== Rattus norvegicus Ppm1a (Protein phosphatase 1A) [P20650] ==

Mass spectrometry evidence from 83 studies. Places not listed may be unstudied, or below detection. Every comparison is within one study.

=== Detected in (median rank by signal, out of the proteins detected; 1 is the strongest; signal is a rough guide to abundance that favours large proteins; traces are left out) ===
  medial prefrontal cortex	rank 480 of 4500 (1 study)
  frontal cortex	rank 740 of 5800 (2 studies, 640 to 840)
  urine	rank 460 of 1900 (1 study)
  lateral septum	rank 660 of 3800 (1 study)
  right atrium	rank 890 of 5700 (1 study)
  left atrium	rank 910 of 5600 (1 study)
  right ventricle	rank 910 of 5300 (1 study)
  cerebellar white matter	rank 940 of 4900 (1 study)
  medial amygdala	rank 960 of 4500 (1 study)
  left ventricle	rank 1100 of 5400 (1 study)
  kidney tubules	rank 1200 of 5900 (1 study)
  cerebellum molecular layer	rank 1200 of 5100 (1 study)
  spinal cord	rank 1200 of 5500 (4 studies, 900 to 1900)
  neurointermediate lobe of pituitary	rank 1400 of 7400 (2 studies, 1300 to 1600)
  heart	rank 1100 of 4200 (9 studies, middle half 990 to 1200)
  PC12 cells	rank 960 of 2900 (2 studies, 640 to 1300)
  cultured neuronal cells	rank 1500 of 6300 (1 study)
  cardiomyocytes	rank 1100 of 3500 (4 studies, 830 to 1900)
  hippocampus	rank 1300 of 4400 (9 studies, middle half 1300 to 1400)
  heart ventricle	rank 930 of 2100 (1 study)
  neocortex	rank 1200 of 3300 (1 study)
  heart left ventricle	rank 1200 of 3300 (4 studies, 1100 to 1300)
  trigeminal ganglion	rank 1500 of 4800 (1 study)
  liver	rank 1200 of 3300 (12 studies, middle half 1100 to 1400)
  cortical neurons	rank 1500 of 4700 (1 study)
  kidney	rank 1800 of 6200 (4 studies, 1300 to 2200)
  visual cortex	rank 990 of 1900 (1 study)
  glomerulus	rank 1800 of 6200 (1 study)
  nucleus accumbens	rank 1800 of 5900 (2 studies, 1700 to 2000)
  brain	rank 1400 of 3200 (9 studies, middle half 1200 to 1500)
  muscle	rank 940 of 1400 (1 study)
  skeletal muscle	rank 1300 of 2600 (2 studies, 1000 to 1500)
  primitive heart tube	rank 2100 of 7100 (1 study)
  lung	rank 1800 of 5100 (3 studies, 1500 to 3000)
  submandibular gland	rank 1700 of 4700 (1 study)
  C6 cells	rank 930 of 1300 (1 study)
  NR8383 cells	rank 2000 of 6000 (1 study)
  cerebral cortex	rank 1600 of 3900 (1 study)
  spinal dorsal horn	rank 1100 of 1700 (1 study)
  heart primordium	rank 2300 of 7200 (1 study)
  spleen	rank 1400 of 2600 (1 study)
  INS-1 832/13 cells	rank 1600 of 3200 (1 study)
  spermatocytes	rank 1900 of 4300 (1 study)
  spermatids	rank 2000 of 4200 (1 study)
  INS-1E cells	rank 3100 of 10000 (1 study)
  testis	rank 1700 of 2900 (3 studies, 1600 to 1900)
  thymus	rank 2000 of 3800 (1 study)
  oligodendrocyte precursor cells	rank 2000 of 3400 (1 study)
  INS-1 cells	rank 2500 of 5000 (1 study)
  atrial cardiomyocytes	rank 2500 of 4400 (1 study)
  Sertoli cells	rank 2600 of 4400 (1 study)
  prostate	rank 2600 of 3900 (1 study)
  bone marrow mesenchymal stromal cells	rank 3700 of 7300 (1 study)

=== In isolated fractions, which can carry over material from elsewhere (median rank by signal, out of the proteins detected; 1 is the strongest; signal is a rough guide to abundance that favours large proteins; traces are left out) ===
  prefrontal cortex, cytosol	rank 320 of 1200 (2 studies)
  right ventricle, mitochondria	rank 630 of 2500 (1 study)
  frontal cortex, synaptosomes	rank 1100 of 6700 (1 study)
  cultured neuronal cells, culture medium	rank 830 of 2900 (1 study)
  INS-1E cells, cytoplasm	rank 1500 of 6800 (1 study)
  L6 myoblasts, membranes	rank 1900 of 6200 (1 study)

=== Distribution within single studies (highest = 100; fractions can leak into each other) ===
  liver 100, heart 84, brain 84, skeletal muscle 66, down to lung 33
  fractions of INS-1E cells: cytoplasm 100, whole 32, nucleus 3, membranes 2

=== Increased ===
  7-day myotubes vs undifferentiated myoblasts, in membrane-enriched fraction of rat L6 myoblast cell line differentiated into myotubes: 1.4-fold (n=3)

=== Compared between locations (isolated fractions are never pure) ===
  cytoplasm vs total lysate, in Rattus norvegicus INS-1E cells: 2.3-fold higher (n=3)
  membrane fraction vs total lysate, in Rattus norvegicus INS-1E cells: 17-fold lower (n=3)
  nucleus vs total lysate, in Rattus norvegicus INS-1E cells: 12-fold lower (n=3)
  kidney vs liver, in Rattus norvegicus: 2-fold lower (n=3)
  testis vs liver, both fresh frozen, in Rattus norvegicus: 1.8-fold lower (n=4)
  testis vs liver, in Rattus norvegicus: 1.5-fold lower (n=3)